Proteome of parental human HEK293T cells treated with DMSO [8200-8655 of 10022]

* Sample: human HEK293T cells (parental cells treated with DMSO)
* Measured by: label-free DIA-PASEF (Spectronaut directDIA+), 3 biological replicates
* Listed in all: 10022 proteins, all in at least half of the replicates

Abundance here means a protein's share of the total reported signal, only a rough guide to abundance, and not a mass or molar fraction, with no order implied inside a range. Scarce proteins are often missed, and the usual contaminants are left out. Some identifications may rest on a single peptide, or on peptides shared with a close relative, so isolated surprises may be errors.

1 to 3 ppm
* ABCG2
* ACOT2
* ACSL6
* ACVR1
* ADAM23
* ADAMTS13
* ADCK1
* ADCY6
* AGBL5
* AHNAK2
* AIFM2
* ALPL
* AMACR
* ANKIB1
* ANKRD10
* ANKRD13D
* ANKRD44
* ANTXR2
* AOC3
* ARG1
* ARHGAP44
* ARHGEF39
* ASB1
* ASB13
* ATF3
* ATG14
* ATXN1
* AZIN1
* B4GALNT3
* BAMBI
* BCAR3
* BCLAF3
* BICC1
* BMP7
* BMPR2
* BRK1
* BTBD7
* C16orf87
* C1orf43
* C2CD3
* C4A
* C8orf88
* CA12
* CA13
* CAB39L
* CAPN5
* CAVIN1
* CBFA2T2
* CCDC167
* CCDC61
* CCDC66
* CCNE1
* CD302
* CD44
* CD99L2
* CDC42EP3
* CDH1
* CDH5
* CDIP1
* CDK10
* CDK14
* CDKN3
* CDS1
* CELSR1
* CELSR2
* CEP112
* CEP128
* CEP164
* CEP20
* CEP83
* CERCAM
* CFAP418
* CFD
* CGRRF1
* CHFR
* CHKB
* CHMP4C
* CHST7
* CHSY3
* CIB1
* CIBAR1
* CITED1
* CLCN2
* CLOCK
* CLSTN1
* CLSTN3
* CMTR2
* CNTLN
* COLGALT2
* COP1
* CPE
* CPEB3
* CPLX1
* CREM
* CRIP2
* CSNK1G1
* CTC1
* CTDSPL
* CTSF
* CTTNBP2
* DCUN1D3
* DLC1
* DLX1
* DMTF1
* DNAJC25
* DTD2
* DUS4L
* DUSP23
* E2F8
* E4F1
* EFCAB14
* EFCAB7
* EID2
* EIF5A2
* ELAPOR2
* ELOVL2
* ENSEMBL:ENSBTAP00000033053 – taurus) 15 kDa protein
* ENTPD5
* ENTPD6
* ENTPD7
* EPDR1
* EPM2A
* EPOP
* ERN1
* FAM114A1
* FAM117A
* FAM219B
* FAM241B
* FAM72C/FAM72D
* FANCM
* FBLN5
* FBXO6
* FEM1C
* FGD4
* FGF12/FGF13
* FHIP1A
* FHOD3
* FNIP1
* FOXM1
* FRAS1
* FURIN
* GALC
* GLRX
* GLT8D2
* GMCL1
* GNAO1
* GNAZ
* GORAB
* GPR108
* GPRASP3
* GPRIN3
* GRB14
* GSDMA
* GZF1
* HAPLN3
* HELQ
* HES4
* HLA-DRB1
* HMX1
* HOXC10
* HPSE
* HVCN1
* HYKK
* ICA1L
* IFFO2
* IFTAP
* IGFBP5
* IL10RB
* IL1RAP
* IL6ST
* IPMK
* IQCE
* ITPKA
* ITPRIPL1
* JOSD1
* JRKL
* KAT6B
* KATNBL1
* KDM4D
* KIAA0513
* KIAA0753
* KIAA1217
* KIAA1586
* KIF3C
* KLHL14
* KLHL25
* KLHL36
* LDHC
* LEPROTL1
* LGR4
* LHX1/LHX5
* LHX4
* LIAS
* LIMD2
* LNX2
* LOX
* LRP10
* LRP4
* LRRC4B
* LTBP1
* LTBP4
* LYST
* MAFG
* MAN2C1
* MAP2
* MAP3K3
* MBNL2
* MCPH1
* MED19
* MED22
* MED28
* MFAP3
* MGAT4B
* MICA
* MICU3
* MINDY2
* MITF
* MKNK2
* MLLT6
* MMAA
* MNS1
* MXRA8
* MYCBP
* MYLK
* N4BP2L2
* NAB1
* NCBP2AS2
* NEK2
* NEU3
* NKX6-1
* NLGN2
* NMRK1
* NOVA2
* NPRL2
* NR0B1
* NR1D2
* NR1H2
* NTN1
* NXPE3
* OAS3
* ODC1
* OGFRL1
* ORMDL1
* PARD6G
* PARP12
* PAX3
* PCBP4
* PCDH10
* PCDH17
* PCGF2
* PCGF5
* PDE4A
* PDE4D
* PDPN
* PDZRN3
* PERP
* PEX2
* PFKFB4
* PGAP6
* PHLPP2
* PHOSPHO1
* PINK1
* PITPNM1
* PLA2G2D
* PLCB4
* PLCD1
* PLD1
* PLEKHG2
* PLEKHH3
* PLLP
* PLXND1
* PMS2P11
* POLQ
* POLR3GL
* POTEKP
* PPM1D
* PPP1R35
* PPP1R37
* PPRC1
* PRICKLE3
* PRIMPOL
* PRKCB
* PRKCG
* PRR11
* PRTG
* RAB3IL1
* RAB40B
* RAB40C
* RAB9B
* RAD51B
* RBBP8
* RBM11
* RCOR2
* REEP2
* REEP3
* REST
* REV3L
* RFX3
* RGL2
* RGPD5
* RGS12
* RGS19
* RILPL2
* RIMKLB
* RMDN2
* RNF115
* RNF130
* RNF135
* RNF139
* RNF149
* ROGDI
* RRAGD
* RXYLT1
* S100PBP
* SANBR
* SAP30L
* SBF2
* SCAND1
* SCMH1
* SCML1
* SDHAF1
* SDHAF2
* SEMA4F
* SENP7
* SERPINF1
* SGSM3
* SH2D5
* SIAH1
* SIRPA
* SLC16A13
* SLC19A2
* SLC25A23
* SLC25A26
* SLC25A29
* SLC25A30
* SLC25A39
* SLC25A40
* SLC35A1
* SLC35B3
* SLCO4A1
* SLF1
* SLITRK3
* SMIM11
* SMIM13
* SNAPC2
* SNCG
* SNX21
* SOCS6
* SOX12
* SOX4
* SP100
* SP4
* SPATA2
* SPATA24
* SPIN2B
* SPPL3
* SPTB
* SRGAP2C
* SSH2
* ST3GAL4
* STARD4
* STMN3
* SYN2
* SZT2
* TANK
* TAPBP
* TBCCD1
* TCAIM
* TEAD4
* TECPR1
* TENT4A
* TFDP2
* THEMIS2
* TIGD2
* TIMM8B
* TMEM185A
* TMEM208
* TMEM268
* TMEM39A
* TMEM50A
* TMEM62
* TMEM87B
* TMEM94
* TMEM98
* TNRC6C
* TOB1
* TOP1MT
* TP73
* TPCN2
* TPM2
* TPPP3
* TPRN
* TRAF4
* TRAF5
* TRAIP
* TRIM14
* TRIM37
* TRIM47
* TRIM59
* TRIM62
* TRMT12
* TSPAN14
* TSPYL4
* TTC39A
* TTC39B
* TUSC1
* TUSC3
* TXNDC11
* UBA52
* UBOX5
* UQCC3
* USP30
* USP6NL
* VAMP1
* VLDLR
* WDR5B
* WHAMM
* WWC1
* ZBTB39
* ZC3H12C
* ZDBF2
* ZDHHC18
* ZFP1
* ZFP36L1
* ZFP37
* ZFTA
* ZIC3
* ZNF100
* ZNF131
* ZNF136
* ZNF184
* ZNF185
* ZNF280B
* ZNF280D
* ZNF3
* ZNF302
* ZNF317
* ZNF362
* ZNF397
* ZNF408
* ZNF410
* ZNF445
* ZNF524
* ZNF557
* ZNF566
* ZNF608
* ZNF620
* ZNF624
* ZNF696
* ZNF711
* ZNF791
* ZNF865
* ZNF888
* ZNRF1
* ZSWIM7
* ZXDB